Aldo-keto reductase family 4 member C8 (AKR4C8) in Arabidopsis thaliana

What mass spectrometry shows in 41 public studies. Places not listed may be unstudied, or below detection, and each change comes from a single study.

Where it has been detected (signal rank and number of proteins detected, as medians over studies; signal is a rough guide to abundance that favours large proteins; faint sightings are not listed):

cell suspension culture	rank 100 of 4800 (1 study)
seedling (Arabidopsis thaliana with Actinacidiphila cocklensis)	rank 590 of 2400 (1 study)
seedling (Arabidopsis thaliana with Actinacidiphila bryophytorum)	rank 660 of 2400 (1 study)
dry seed	rank 730 of 2800 (1 study)
seed	rank 610 of 1400 (3 studies, 460 to 740)
root	rank 1400 of 6600 (5 studies, 540 to 1700)
leaf epidermis	rank 1000 of 3700 (1 study)
seedling	rank 1200 of 3800 (17 studies, middle half 790 to 1800)
cultured cells	rank 1200 of 3500 (3 studies, 360 to 1500)
leaf epidermis (Arabidopsis thaliana with Fusarium graminearum)	rank 1300 of 3600 (1 study)
whole plant	rank 1500 of 4600 (5 studies, 640 to 3000)
shoot	rank 1800 of 5200 (4 studies, 1100 to 2200)

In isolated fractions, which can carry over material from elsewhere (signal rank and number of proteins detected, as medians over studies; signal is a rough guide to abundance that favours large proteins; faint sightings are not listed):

cell suspension culture, soluble fraction	rank 300 of 6000 (1 study)
seed, monosomes	rank 740 of 6300 (1 study)
hypocotyl, cytosol	rank 680 of 2900 (1 study)
cultured cells, clathrin-coated vesicles	rank 760 of 3400 (1 study)
seed, polysomes	rank 1200 of 5300 (1 study)

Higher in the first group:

leaves of mature rosette of Arabidopsis thaliana; ciaf1-1 mutant vs wild type Col-0: 2.1-fold (n=2)
rosette leaves of hydroponically grown Arabidopsis thaliana Col-0 plants; simultaneous copper and iron deficiency vs control: 3.2-fold (n=4)
seeds of Arabidopsis thaliana accession Cvi-0 vs seeds of Arabidopsis thaliana accession Col-0; Cvi-0 vs Col-0, imbibed seeds, monosomal fraction: 2.9-fold (n=3)
seeds of Arabidopsis thaliana accession Cvi-0 vs seeds of Arabidopsis thaliana accession Col-0; Cvi-0 vs Col-0, imbibed seeds, polysomal fraction: 2.5-fold (n=3)
seedlings of Arabidopsis thaliana Col-0; 150 mM NaCl for 2 days vs untreated, in Col-0: 2.8-fold (n=3)
seedlings of Arabidopsis thaliana bes1-D mutant; 150 mM NaCl for 2 days vs untreated, in bes1-D: 2.8-fold (n=3)
whole Arabidopsis thaliana plants; var1-1 mutant vs wild type, under cold stress at 12 °C: 2.8-fold (n=3)
shoots of 14-day-old Arabidopsis thaliana seedlings grown on MS Gelzan plates; proUBQ10::sfGFP-MfnG (OMY-producing) vs wild type: 1.8-fold (n=3)
Arabidopsis thaliana plants; carbon starvation vs control with carbon, in atg5 knockout: 1.6-fold (n=4)
Arabidopsis thaliana plants; nitrogen starvation vs control with nitrogen, in atg5 knockout: 1.6-fold (n=4)
Arabidopsis thaliana plants; carbon starvation vs control with carbon, in atg8 nine-gene mutant: 1.7-fold (n=4)

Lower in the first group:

Arabidopsis thaliana suspension cell cultures; phosphate vs phosphate-starved: 1.6-fold (n=4)
seeds of Arabidopsis thaliana Col-0; 48 h vs 26 h after imbibition: 2.4-fold (n=3)
seeds of Arabidopsis thaliana accession Col-0; imbibed (48 h) vs freshly harvested seeds, polysomal fraction: 4.4-fold (n=3)